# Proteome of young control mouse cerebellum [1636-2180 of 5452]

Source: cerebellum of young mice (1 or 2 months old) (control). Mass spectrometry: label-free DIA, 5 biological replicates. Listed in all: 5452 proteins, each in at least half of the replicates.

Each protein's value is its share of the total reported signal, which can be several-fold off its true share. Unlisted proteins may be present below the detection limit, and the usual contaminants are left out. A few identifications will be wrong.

1636. Gtf2i [Q9ESZ8] — 71 ppm
1637. Acat2 [Q8CAY6] — 71 ppm
1638. Rcc1 [Q8VE37] — 71 ppm
1639. Crtc1 [Q68ED7] — 71 ppm
1640. Atxn2 [O70305] — 71 ppm
1641. Aip [O08915] — 71 ppm
1642. Pdcd6 [P12815] — 71 ppm
1643. Gsk3a [Q2NL51] — 70 ppm
1644. Phkb [Q7TSH2] — 70 ppm
1645. Qars1 [Q8BML9] — 70 ppm
1646. Them6 [Q80ZW2] — 70 ppm
1647. Aldh3a2 [P47740] — 70 ppm
1648. Rab8b [P61028] — 70 ppm
1649. Avl9 [Q80U56] — 70 ppm
1650. Ncam2 [O35136] — 70 ppm
1651. Cpne2 [P59108] — 70 ppm
1652. Hycc2 [Q8C729] — 70 ppm
1653. Fam114a2 [Q8VE88] — 70 ppm
1654. Clcn4 [Q61418] — 69 ppm
1655. Lingo3 [Q6GQU6] — 69 ppm
1656. Rdh14 [Q9ERI6] — 69 ppm
1657. Fermt2 [Q8CIB5] — 69 ppm
1658. Psmb5 [O55234] — 69 ppm
1659. Aifm3 [Q3TY86] — 69 ppm
1660. Arl8b [Q9CQW2] — 69 ppm
1661. Mrpl21 [Q9D1N9] — 69 ppm
1662. Brox [Q8K2Q7] — 69 ppm
1663. Vps26a [P40336] — 69 ppm
1664. Pgrmc2 [Q80UU9] — 69 ppm
1665. Grid2ip [Q0QWG9] — 69 ppm
1666. Arhgap5 [P97393] — 69 ppm
1667. Cnn3 [Q9DAW9] — 69 ppm
1668. Numa1 [E9Q7G0] — 68 ppm
1669. Suclg2 [Q9Z2I8] — 68 ppm
1670. Ppfia2 [Q8BSS9] — 68 ppm
1671. Dmd [P11531] — 68 ppm
1672. Pithd1 [Q8BWR2] — 68 ppm
1673. Sh3glb1 [Q9JK48] — 68 ppm
1674. Pzp [Q61838] — 68 ppm
1675. Mindy1 [Q76LS9] — 68 ppm
1676. Psmd6 [Q99JI4] — 68 ppm
1677. Sparc [P07214] — 68 ppm
1678. Plxna4 [Q80UG2] — 68 ppm
1679. Tpp2 [Q64514] — 68 ppm
1680. Itpka [Q8R071] — 68 ppm
1681. Rab5b [P61021] — 68 ppm
1682. Gmps [Q3THK7] — 68 ppm
1683. Tns3 [Q5SSZ5] — 68 ppm
1684. Epn2 [Q8CHU3] — 68 ppm
1685. Rps24 [P62849] — 68 ppm
1686. Sptb [P15508] — 67 ppm
1687. Slc4a1 [P04919] — 67 ppm
1688. Bola1 [Q9D8S9] — 67 ppm
1689. Dhrs7b [Q99J47] — 67 ppm
1690. Kars1 [Q99MN1] — 67 ppm
1691. Paics [Q9DCL9] — 67 ppm
1692. Aspa [Q8R3P0] — 67 ppm
1693. Aida [Q8C4Q6] — 67 ppm
1694. Lman1 [Q9D0F3] — 67 ppm
1695. Spryd7 [Q3TFQ1] — 67 ppm
1696. Slc25a1 [Q8JZU2] — 67 ppm
1697. Gapvd1 [Q6PAR5] — 67 ppm
1698. Trap1 [Q9CQN1] — 67 ppm
1699. Sez6l2 [Q4V9Z5] — 67 ppm
1700. Psmd12 [Q9D8W5] — 66 ppm
1701. Cdkn1b [P46414] — 66 ppm
1702. Sgip1 [Q8VD37] — 66 ppm
1703. Rsu1 [Q01730] — 66 ppm
1704. Acaca [Q5SWU9] — 66 ppm
1705. Tmem65 [Q4VAE3] — 66 ppm
1706. Gad2 [P48320] — 66 ppm
1707. Slc32a1 [O35633] — 66 ppm
1708. Lancl1 [O89112] — 66 ppm
1709. Pnpo [Q91XF0] — 66 ppm
1710. Rab21 [P35282] — 66 ppm
1711. Flot2 [Q60634] — 66 ppm
1712. Agfg1 [Q8K2K6] — 66 ppm
1713. Osbp [Q3B7Z2] — 66 ppm
1714. Blmh [Q8R016] — 66 ppm
1715. Dnajb2 [Q9QYI5] — 66 ppm
1716. Agpat5 [Q9D1E8] — 66 ppm
1717. Eif3j1/Eif3j2 [Q3UGC7] — 66 ppm
1718. Dpy30 [Q99LT0] — 65 ppm
1719. Arf2 [Q8BSL7] — 65 ppm
1720. Psmb1 [O09061] — 65 ppm
1721. Wdr41 [Q3UDP0] — 65 ppm
1722. Ethe1 [Q9DCM0] — 65 ppm
1723. Hexa [P29416] — 65 ppm
1724. Rpl32 [P62911] — 65 ppm
1725. Ptprs [B0V2N1] — 65 ppm
1726. Txndc5 [Q91W90] — 65 ppm
1727. Plcl2 [Q8K394] — 65 ppm
1728. Clpp [O88696] — 65 ppm
1729. Ubtf [P25976] — 65 ppm
1730. Stx16 [Q8BVI5] — 65 ppm
1731. Nlgn3 [Q8BYM5] — 64 ppm
1732. Aamdc [Q8R0P4] — 64 ppm
1733. Trappc6b [Q9D289] — 64 ppm
1734. Dbt [P53395] — 64 ppm
1735. Endod1 [Q8C522] — 64 ppm
1736. Tmem266 [Q8BZB3] — 64 ppm
1737. Ap3s1 [Q9DCR2] — 64 ppm
1738. Sec23a [Q01405] — 64 ppm
1739. Twf2 [Q9Z0P5] — 64 ppm
1740. Rab11fip5 [Q8R361] — 64 ppm
1741. RO60 [O08848] — 64 ppm
1742. Aldh18a1 [Q9Z110] — 64 ppm
1743. Prkcd [P28867] — 64 ppm
1744. Isca2 [Q9DCB8] — 64 ppm
1745. Dpp10 [Q6NXK7] — 64 ppm
1746. Gabbr2 [Q80T41] — 63 ppm
1747. S100a16 [Q9D708] — 63 ppm
1748. Nudcd3 [Q8R1N4] — 63 ppm
1749. Apmap [Q9D7N9] — 63 ppm
1750. Ensa [P60840] — 63 ppm
1751. Ptp4a2 [O70274] — 63 ppm
1752. Calu [O35887] — 63 ppm
1753. Camk1 [Q91YS8] — 63 ppm
1754. Wdr5 [P61965] — 63 ppm
1755. F3 [P20352] — 63 ppm
1756. Bzw1 [Q9CQC6] — 63 ppm
1757. Kcnab2 [P62482] — 63 ppm
1758. Polr2i [P60898] — 63 ppm
1759. Drg1 [P32233] — 63 ppm
1760. Coasy [Q9DBL7] — 63 ppm
1761. Cops2 [P61202] — 63 ppm
1762. Tprg1l [Q9DBS2] — 63 ppm
1763. Rasa3 [Q60790] — 63 ppm
1764. Neo1 [P97798] — 62 ppm
1765. Nup93 [Q8BJ71] — 62 ppm
1766. Sh3gl1 [Q62419] — 62 ppm
1767. Rpl9 [P51410] — 62 ppm
1768. Bckdha [P50136] — 62 ppm
1769. Afdn [Q9QZQ1] — 62 ppm
1770. Numb [Q9QZS3] — 62 ppm
1771. Isca1 [Q9D924] — 62 ppm
1772. Ptpn23 [Q6PB44] — 62 ppm
1773. U2surp [Q6NV83] — 62 ppm
1774. Hnmt [Q91VF2] — 62 ppm
1775. Acot9 [Q9R0X4] — 62 ppm
1776. Ephb2 [P54763] — 62 ppm
1777. Pccb [Q99MN9] — 62 ppm
1778. Pcyox1l [Q8C7K6] — 62 ppm
1779. Eif4g1 [Q6NZJ6] — 62 ppm
1780. Rexo2 [Q9D8S4] — 62 ppm
1781. Cnksr2 [Q80YA9] — 62 ppm
1782. Gpc6 [Q9R087] — 62 ppm
1783. Atp6ap2 [Q9CYN9] — 61 ppm
1784. Strn3 [Q9ERG2] — 61 ppm
1785. Rnpep [Q8VCT3] — 61 ppm
1786. Bckdhb [Q6P3A8] — 61 ppm
1787. Fen1 [P39749] — 61 ppm
1788. Ufl1 [Q8CCJ3] — 61 ppm
1789. Tdrkh [Q80VL1] — 61 ppm
1790. Arhgap44 [Q5SSM3] — 61 ppm
1791. Gas7 [Q60780] — 61 ppm
1792. Mtx1 [P47802] — 61 ppm
1793. Ptges3 [Q9R0Q7] — 61 ppm
1794. Mtrex [Q9CZU3] — 61 ppm
1795. Cfap36 [Q8C6E0] — 61 ppm
1796. Clstn1 [Q9EPL2] — 61 ppm
1797. Plxnb1 [Q8CJH3] — 61 ppm
1798. Chmp5 [Q9D7S9] — 61 ppm
1799. Timm50 [Q9D880] — 60 ppm
1800. Dhrs13 [Q5SS80] — 60 ppm
1801. Cyp51a1 [Q8K0C4] — 60 ppm
1802. Ddx46 [Q569Z5] — 60 ppm
1803. Abcf2 [Q99LE6] — 60 ppm
1804. Grm2 [Q14BI2] — 60 ppm
1805. Inpp5j [P59644] — 60 ppm
1806. Anxa3 [O35639] — 60 ppm
1807. Lman2 [Q9DBH5] — 60 ppm
1808. Nrxn2 [E9Q7X7] — 60 ppm
1809. Rgs7 [O54829] — 60 ppm
1810. Pnn [O35691] — 60 ppm
1811. Iglon5 [Q8HW98] — 60 ppm
1812. Tsg101 [Q61187] — 60 ppm
1813. Bcl7a [Q9CXE2] — 60 ppm
1814. Sbf1 [Q6ZPE2] — 60 ppm
1815. Clybl [Q8R4N0] — 60 ppm
1816. Prxl2b [Q9DB60] — 60 ppm
1817. Cbx3 [P23198] — 60 ppm
1818. Map7d1 [A2AJI0] — 60 ppm
1819. Psmd9 [Q9CR00] — 60 ppm
1820. Nedd8 [P29595] — 60 ppm
1821. Arhgef7 [Q9ES28] — 60 ppm
1822. Ilk [O55222] — 60 ppm
1823. Tjp2 [Q9Z0U1] — 60 ppm
1824. Hnrnph2 [P70333] — 60 ppm
1825. Hexb [P20060] — 60 ppm
1826. Slc27a1 [Q60714] — 60 ppm
1827. Elp1 [Q7TT37] — 59 ppm
1828. Osbpl2 [Q8BX94] — 59 ppm
1829. Epn1 [Q80VP1] — 59 ppm
1830. Ptgr2 [Q8VDQ1] — 59 ppm
1831. Apoa2 [P09813] — 59 ppm
1832. Rae1 [Q8C570] — 59 ppm
1833. Armc10 [Q9D0L7] — 59 ppm
1834. Nif3l1 [Q9EQ80] — 59 ppm
1835. Opa3 [Q505D7] — 59 ppm
1836. Edc4 [Q3UJB9] — 59 ppm
1837. Clip1 [Q922J3] — 59 ppm
1838. Prpf4 [Q9DAW6] — 59 ppm
1839. Znrd2 [P56873] — 59 ppm
1840. Txndc17 [Q9CQM5] — 59 ppm
1841. Tubg1/Tubg2 [P83887] — 59 ppm
1842. Rpl19 [P84099] — 59 ppm
1843. Psme3 [P61290] — 59 ppm
1844. Uggt1 [Q6P5E4] — 59 ppm
1845. Rtn3 [Q9ES97] — 59 ppm
1846. Pdlim5 [Q8CI51] — 59 ppm
1847. Tsnax [Q9QZE7] — 59 ppm
1848. Wrnip1 [Q91XU0] — 59 ppm
1849. Arf6 [P62331] — 59 ppm
1850. Vbp1 [P61759] — 59 ppm
1851. Basp1 [Q91XV3] — 59 ppm
1852. Plgrkt [Q9D3P8] — 59 ppm
1853. Usp15 [Q8R5H1] — 59 ppm
1854. Eif3l [Q8QZY1] — 59 ppm
1855. Vps11 [Q91W86] — 59 ppm
1856. Capns1 [O88456] — 59 ppm
1857. Miga2 [Q8BK03] — 58 ppm
1858. Fgf12 [P61329] — 58 ppm
1859. Nfu1 [Q9QZ23] — 58 ppm
1860. Rgs8 [Q8BXT1] — 58 ppm
1861. Map7 [O88735] — 58 ppm
1862. Q80X32 (UPF0461 protein C5orf24 homolog) — 58 ppm
1863. Chmp1a [Q921W0] — 58 ppm
1864. Cpne3 [Q8BT60] — 58 ppm
1865. Sh2b1 [Q91ZM2] — 58 ppm
1866. Ppp2r5e [Q61151] — 58 ppm
1867. Mcts1 [Q9DB27] — 58 ppm
1868. Polr2b [Q8CFI7] — 58 ppm
1869. Tmsb10 [Q6ZWY8] — 58 ppm
1870. Rps27a [P62983] — 58 ppm
1871. Khdrbs2 [Q9WU01] — 58 ppm
1872. Trappc2l [Q9JME7] — 58 ppm
1873. Rims4 [P60191] — 58 ppm
1874. Pip4k2a [O70172] — 58 ppm
1875. Ppig [A2AR02] — 58 ppm
1876. Xpo7 [Q9EPK7] — 58 ppm
1877. Exog [Q8C163] — 58 ppm
1878. Tmem263 [Q9DAM7] — 57 ppm
1879. Nadk2 [Q8C5H8] — 57 ppm
1880. Mical3 [Q8CJ19] — 57 ppm
1881. Washc1 [Q8VDD8] — 57 ppm
1882. Slc25a46 [Q9CQS4] — 57 ppm
1883. Dusp15 [Q8R4V2] — 57 ppm
1884. Cdh15 [P33146] — 57 ppm
1885. Mios [Q8VE19] — 57 ppm
1886. Myo6 [Q64331] — 57 ppm
1887. Rabl6 [Q5U3K5] — 57 ppm
1888. Dlgap1 [Q9D415] — 57 ppm
1889. Adgrl3 [Q80TS3] — 57 ppm
1890. Sarm1 [Q6PDS3] — 57 ppm
1891. Lyn [P25911] — 57 ppm
1892. Akt1s1 [Q9D1F4] — 57 ppm
1893. Nedd4 [P46935] — 57 ppm
1894. Gatd1 [Q8BFQ8] — 57 ppm
1895. Pcif1 [P59114] — 57 ppm
1896. Ctnnd1 [P30999] — 57 ppm
1897. Adcyap1r1 [P70205] — 57 ppm
1898. Mtfr1l [Q9CWE0] — 56 ppm
1899. Scrib [Q80U72] — 56 ppm
1900. Lyrm4 [Q8K215] — 56 ppm
1901. Macrod1 [Q922B1] — 56 ppm
1902. Nfix [P70257] — 56 ppm
1903. Api5 [O35841] — 56 ppm
1904. Mix23 [Q8R3Q6] — 56 ppm
1905. Abce1 [P61222] — 56 ppm
1906. Prkar2b [P31324] — 56 ppm
1907. Clip2 [Q9Z0H8] — 56 ppm
1908. Cstf2 [Q8BIQ5] — 56 ppm
1909. Tpm4 [Q6IRU2] — 56 ppm
1910. Tor1aip1 [Q921T2] — 56 ppm
1911. Tomm20 [Q9DCC8] — 56 ppm
1912. Pdia6 [Q922R8] — 56 ppm
1913. Pigs [Q6PD26] — 56 ppm
1914. Pip4k2c [Q91XU3] — 56 ppm
1915. Acbd6 [Q9D061] — 56 ppm
1916. Enah [Q03173] — 56 ppm
1917. Hsbp1 [Q9CQZ1] — 56 ppm
1918. Cacng2 [O88602] — 56 ppm
1919. Edf1 [Q9JMG1] — 56 ppm
1920. Cd200 [O54901] — 56 ppm
1921. Ndufa11 [Q9D8B4] — 56 ppm
1922. Gaa [P70699] — 56 ppm
1923. Fam133b [Q9CVI2] — 56 ppm
1924. Caprin1 [Q60865] — 55 ppm
1925. Carmil2 [Q3V3V9] — 55 ppm
1926. H2ac21 [Q64522] — 55 ppm
1927. Uros [P51163] — 55 ppm
1928. Q91V76 (Ester hydrolase C11orf54 homolog) — 55 ppm
1929. Arfgef1 [G3X9K3] — 55 ppm
1930. Rab9a [Q9R0M6] — 55 ppm
1931. Prkacb [P68181] — 55 ppm
1932. Tppp3 [Q9CRB6] — 55 ppm
1933. Pnkd [Q69ZP3] — 55 ppm
1934. Ube2z [Q3UE37] — 55 ppm
1935. Brsk2 [Q69Z98] — 55 ppm
1936. Ctnnd2 [O35927] — 55 ppm
1937. Mdp1 [Q9D967] — 55 ppm
1938. Prpf31 [Q8CCF0] — 55 ppm
1939. Thumpd1 [Q99J36] — 55 ppm
1940. Arhgap21 [Q6DFV3] — 54 ppm
1941. Amer2 [Q8CCJ4] — 54 ppm
1942. Gabrd [P22933] — 54 ppm
1943. Phf24 [Q80TL4] — 54 ppm
1944. Supt5h [O55201] — 54 ppm
1945. Apba1 [B2RUJ5] — 54 ppm
1946. Nid1 [P10493] — 54 ppm
1947. Psmd1 [Q3TXS7] — 54 ppm
1948. Agap2 [Q3UHD9] — 54 ppm
1949. Bcap31 [Q61335] — 54 ppm
1950. Drap1 [Q9D6N5] — 54 ppm
1951. Ranbp3 [Q9CT10] — 54 ppm
1952. Usp46 [P62069] — 54 ppm
1953. Gria3 [Q9Z2W9] — 54 ppm
1954. Pnpla8 [Q8K1N1] — 54 ppm
1955. Itgb1 [P09055] — 54 ppm
1956. Usp9x [P70398] — 54 ppm
1957. Wasl [Q91YD9] — 54 ppm
1958. Arl3 [Q9WUL7] — 54 ppm
1959. Eif3d [O70194] — 54 ppm
1960. Gjc3 [Q921C1] — 54 ppm
1961. Ik [Q9Z1M8] — 53 ppm
1962. Ncoa5 [Q91W39] — 53 ppm
1963. Denr [Q9CQJ6] — 53 ppm
1964. Relch [Q148V7] — 53 ppm
1965. Snap47 [Q8R570] — 53 ppm
1966. Copg1 [Q9QZE5] — 53 ppm
1967. Plcd1 [Q8R3B1] — 53 ppm
1968. Pnma5 [Q5DTT8] — 53 ppm
1969. Rps5 [P97461] — 53 ppm
1970. Jup [Q02257] — 53 ppm
1971. Ube2r2 [Q6ZWZ2] — 53 ppm
1972. Coro7 [Q9D2V7] — 53 ppm
1973. Cacna1a [P97445] — 53 ppm
1974. Smarcd1 [Q61466] — 53 ppm
1975. Vac14 [Q80WQ2] — 53 ppm
1976. Cyb5r1 [Q9DB73] — 53 ppm
1977. Akt2 [Q60823] — 52 ppm
1978. Vps53 [Q8CCB4] — 52 ppm
1979. Pank4 [Q80YV4] — 52 ppm
1980. Fbxo22 [Q78JE5] — 52 ppm
1981. Chmp3 [Q9CQ10] — 52 ppm
1982. Supt16h [Q920B9] — 52 ppm
1983. Copb1 [Q9JIF7] — 52 ppm
1984. Faf2 [Q3TDN2] — 52 ppm
1985. Hnrnpul1 [Q8VDM6] — 52 ppm
1986. Smarca2 [Q6DIC0] — 52 ppm
1987. Chn2 [Q80XD1] — 52 ppm
1988. Cmas [Q99KK2] — 52 ppm
1989. Tiprl [Q8BH58] — 52 ppm
1990. Clstn3 [Q99JH7] — 52 ppm
1991. Bcl2l13 [P59017] — 52 ppm
1992. Pcyox1 [Q9CQF9] — 52 ppm
1993. Numbl [O08919] — 52 ppm
1994. Prodh [Q9WU79] — 52 ppm
1995. Spag7 [Q7TNE3] — 52 ppm
1996. Arhgap39 [P59281] — 52 ppm
1997. Actn1 [Q7TPR4] — 52 ppm
1998. Cxxc5 [Q91WA4] — 52 ppm
1999. Copg2 [Q9QXK3] — 52 ppm
2000. Vwa8 [Q8CC88] — 52 ppm
2001. Uap1l1 [Q3TW96] — 52 ppm
2002. Fry [E9Q8I9] — 51 ppm
2003. Clmn [Q8C5W0] — 51 ppm
2004. Lrrc47 [Q505F5] — 51 ppm
2005. Psph [Q99LS3] — 51 ppm
2006. Uchl3 [Q9JKB1] — 51 ppm
2007. Nudt9 [Q8BVU5] — 51 ppm
2008. Sf3a3 [Q9D554] — 51 ppm
2009. Cygb [Q9CX80] — 51 ppm
2010. Pde4d [Q01063] — 51 ppm
2011. Fahd1 [Q8R0F8] — 51 ppm
2012. Aatk [Q80YE4] — 51 ppm
2013. Ralgapa1 [Q6GYP7] — 51 ppm
2014. Pbdc1 [Q9D0B6] — 51 ppm
2015. Ablim1 [Q8K4G5] — 51 ppm
2016. Gcdh [Q60759] — 51 ppm
2017. Guk1 [Q64520] — 51 ppm
2018. Syne1 [Q6ZWR6] — 51 ppm
2019. Trim67 [Q505D9] — 51 ppm
2020. Gpm6b [P35803] — 51 ppm
2021. Hypk [Q9CR41] — 51 ppm
2022. Gpc1 [Q9QZF2] — 51 ppm
2023. Usp8 [Q80U87] — 51 ppm
2024. Vps13c [Q8BX70] — 50 ppm
2025. Adprh [P54923] — 50 ppm
2026. Lrpap1 [P55302] — 50 ppm
2027. RTRAF [Q9CQE8] — 50 ppm
2028. Kcnj10 [Q9JM63] — 50 ppm
2029. Isyna1 [Q9JHU9] — 50 ppm
2030. Cdc42ep4 [Q9JM96] — 50 ppm
2031. Smpd3 [Q9JJY3] — 50 ppm
2032. Naa25 [Q8BWZ3] — 50 ppm
2033. Tpd52l2 [Q9CYZ2] — 50 ppm
2034. Arl8a [Q8VEH3] — 50 ppm
2035. Wdr48 [Q8BH57] — 50 ppm
2036. Fam168a [Q8BGZ2] — 50 ppm
2037. Prkg1 [P0C605] — 50 ppm
2038. Lpcat4 [Q6NVG1] — 50 ppm
2039. Syn3 [Q8JZP2] — 50 ppm
2040. Arglu1 [Q3UL36] — 50 ppm
2041. Nbea [Q9EPN1] — 50 ppm
2042. Cdc42bpb [Q7TT50] — 50 ppm
2043. Fsd1 [Q7TPM6] — 50 ppm
2044. Wipi2 [Q80W47] — 50 ppm
2045. Glrx3 [Q9CQM9] — 50 ppm
2046. Tfrc [Q62351] — 50 ppm
2047. Mta1 [Q8K4B0] — 50 ppm
2048. Mrrf [Q9D6S7] — 50 ppm
2049. Shf [Q8CG80] — 50 ppm
2050. Olfm1 [O88998] — 50 ppm
2051. Dmtn [Q9WV69] — 50 ppm
2052. Adpgk [Q8VDL4] — 49 ppm
2053. Rab3gap2 [Q8BMG7] — 49 ppm
2054. Hcn2 [O88703] — 49 ppm
2055. Nln [Q91YP2] — 49 ppm
2056. Ttyh1 [Q9D3A9] — 49 ppm
2057. Ssr4 [Q62186] — 49 ppm
2058. Tstd3 [Q9D0B5] — 49 ppm
2059. Ccny [Q8BGU5] — 49 ppm
2060. Tiam1 [Q60610] — 49 ppm
2061. Strbp [Q91WM1] — 49 ppm
2062. Dclk2 [Q6PGN3] — 49 ppm
2063. Slc20a2 [Q80UP8] — 49 ppm
2064. Aimp1 [P31230] — 49 ppm
2065. Nasp [Q99MD9] — 49 ppm
2066. Comt [O88587] — 49 ppm
2067. Cdk17 [Q8K0D0] — 49 ppm
2068. Armc6 [Q8BNU0] — 49 ppm
2069. Cryl1 [Q99KP3] — 49 ppm
2070. Sart1 [Q9Z315] — 49 ppm
2071. Ndrg1 [Q62433] — 49 ppm
2072. Fdxr [Q61578] — 49 ppm
2073. Plaa [P27612] — 49 ppm
2074. M6pr [P24668] — 49 ppm
2075. Vwa5a [Q99KC8] — 49 ppm
2076. Cnot1 [Q6ZQ08] — 49 ppm
2077. Ptprd [Q64487] — 49 ppm
2078. Fmn2 [Q9JL04] — 48 ppm
2079. Snx30 [Q8CE50] — 48 ppm
2080. Thtpa [Q8JZL3] — 48 ppm
2081. Gclc [P97494] — 48 ppm
2082. Nploc4 [P60670] — 48 ppm
2083. Aplp2 [Q06335] — 48 ppm
2084. Exoc3 [Q6KAR6] — 48 ppm
2085. Ppp2r5a [Q6PD03] — 48 ppm
2086. Lamtor2 [Q9JHS3] — 48 ppm
2087. Acss2 [Q9QXG4] — 48 ppm
2088. Sf3a2 [Q62203] — 48 ppm
2089. Fn3krp [Q8K274] — 48 ppm
2090. Chmp1b1 [Q99LU0] — 48 ppm
2091. Rbm10 [Q99KG3] — 48 ppm
2092. Lman2l [P59481] — 48 ppm
2093. Mia3 [Q8BI84] — 48 ppm
2094. Sik3 [Q6P4S6] — 48 ppm
2095. Emd [O08579] — 48 ppm
2096. Gdap1 [O88741] — 48 ppm
2097. Phkg1 [P07934] — 48 ppm
2098. Trim9 [Q8C7M3] — 48 ppm
2099. Pla2g7 [Q60963] — 48 ppm
2100. Ppp1r1a [Q9ERT9] — 48 ppm
2101. Asah1 [Q9WV54] — 48 ppm
2102. Slk [O54988] — 48 ppm
2103. Ppih [Q9D868] — 48 ppm
2104. Gfm1 [Q8K0D5] — 48 ppm
2105. Smarca5 [Q91ZW3] — 48 ppm
2106. Mlst8 [Q9DCJ1] — 47 ppm
2107. Srpk2 [O54781] — 47 ppm
2108. Maob [Q8BW75] — 47 ppm
2109. Abcb6 [Q9DC29] — 47 ppm
2110. Podxl2 [Q8CAE9] — 47 ppm
2111. Cep170b [Q80U49] — 47 ppm
2112. Lgi2 [Q8K4Z0] — 47 ppm
2113. Fam210a [Q8BGY7] — 47 ppm
2114. Kpna6 [O35345] — 47 ppm
2115. Prkaa1 [Q5EG47] — 47 ppm
2116. Fga [E9PV24] — 47 ppm
2117. Ryr2 [E9Q401] — 47 ppm
2118. Rcn2 [Q8BP92] — 47 ppm
2119. Tbc1d10b [Q8BHL3] — 47 ppm
2120. Dcaf7 [P61963] — 47 ppm
2121. Snap29 [Q9ERB0] — 47 ppm
2122. Cisd2 [Q9CQB5] — 47 ppm
2123. Pdpr [Q7TSQ8] — 47 ppm
2124. Eea1 [Q8BL66] — 47 ppm
2125. Ddx21 [Q9JIK5] — 47 ppm
2126. Acin1 [Q9JIX8] — 47 ppm
2127. Eif4h [Q9WUK2] — 47 ppm
2128. Nop56 [Q9D6Z1] — 47 ppm
2129. Exoc2 [Q9D4H1] — 47 ppm
2130. Hectd3 [Q3U487] — 47 ppm
2131. Csrp1 [P97315] — 47 ppm
2132. Nek7 [Q9ES74] — 47 ppm
2133. Nop10 [Q9CQS2] — 47 ppm
2134. Amfr [Q9R049] — 47 ppm
2135. Rnmt [Q9D0L8] — 47 ppm
2136. Camsap3 [Q80VC9] — 47 ppm
2137. Smndc1 [Q8BGT7] — 47 ppm
2138. Abcf1 [Q6P542] — 47 ppm
2139. Nectin1 [Q9JKF6] — 46 ppm
2140. Braf [P28028] — 46 ppm
2141. Mfn2 [Q80U63] — 46 ppm
2142. Tagln2 [Q9WVA4] — 46 ppm
2143. Rlbp1 [Q9Z275] — 46 ppm
2144. Lars1 [Q8BMJ2] — 46 ppm
2145. Hip1 [Q8VD75] — 46 ppm
2146. Stx1a [O35526] — 46 ppm
2147. Cc2d1a [Q8K1A6] — 46 ppm
2148. Mvp [Q9EQK5] — 46 ppm
2149. Vps33b [P59016] — 46 ppm
2150. Metap2 [O08663] — 46 ppm
2151. Ist1 [Q9CX00] — 46 ppm
2152. Tbcb [Q9D1E6] — 46 ppm
2153. Glipr2 [Q9CYL5] — 46 ppm
2154. Nhlrc2 [Q8BZW8] — 46 ppm
2155. Tjp1 [P39447] — 46 ppm
2156. Pnp [P23492] — 46 ppm
2157. Hacd3 [Q8K2C9] — 46 ppm
2158. Cttnbp2 [B9EJA2] — 46 ppm
2159. Naga [Q9QWR8] — 46 ppm
2160. Csnk1a1 [Q8BK63] — 46 ppm
2161. Aarsd1 [Q3THG9] — 46 ppm
2162. Rims3 [Q80U57] — 46 ppm
2163. Ubap2l [Q80X50] — 46 ppm
2164. Sugp2 [Q8CH09] — 46 ppm
2165. Pnpt1 [Q8K1R3] — 46 ppm
2166. Sbds [P70122] — 46 ppm
2167. Rpl28 [P41105] — 46 ppm
2168. Mtap [Q9CQ65] — 46 ppm
2169. Ccdc47 [Q9D024] — 46 ppm
2170. Unc13a [Q4KUS2] — 46 ppm
2171. Sap18 [O55128] — 46 ppm
2172. Hdgfl3 [Q9JMG7] — 46 ppm
2173. Psmd7 [P26516] — 46 ppm
2174. Abcb8 [Q9CXJ4] — 45 ppm
2175. Sars2 [Q9JJL8] — 45 ppm
2176. Eci2 [Q9WUR2] — 45 ppm
2177. Cggbp1 [Q8BHG9] — 45 ppm
2178. Tmx4 [Q8C0L0] — 45 ppm
2179. Luc7l [Q9CYI4] — 45 ppm
2180. Bcl2l2 [P70345] — 45 ppm